# Metabolites in culture supernatant of Streptomyces sp. YR375 from Populus grown in R2A

Streptomyces sp. YR375, isolated from a poplar tree, was cultured in liquid R2A medium. This dilute broth contains yeast extract, peptone and casamino acids. The supernatant was dried, taken up in methanol–water and analysed by C18 LC-MS/MS in positive ion mode, and only compounds whose fragment spectra matched public libraries are named.

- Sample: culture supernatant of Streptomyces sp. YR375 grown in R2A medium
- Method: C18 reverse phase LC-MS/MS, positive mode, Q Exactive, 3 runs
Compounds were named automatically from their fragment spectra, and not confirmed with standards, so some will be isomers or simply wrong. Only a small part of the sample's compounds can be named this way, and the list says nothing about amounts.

- Deferoxamine  seen in 3 of 3 runs
- Deferrioxamine E  seen in 3 of 3 runs
- Dehydroxynocardamine  seen in 3 of 3 runs
- Cyclo(Trp-Pro)  seen in 2 of 3 runs

Deferoxamine, desferrioxamine E and dehydroxynocardamine all belong to the desferrioxamine family of hydroxamate siderophores, the iron chelators characteristic of Streptomyces. Cyclo(Trp-Pro) is a widespread microbial diketopiperazine, although the peptone in the medium could also supply some of it.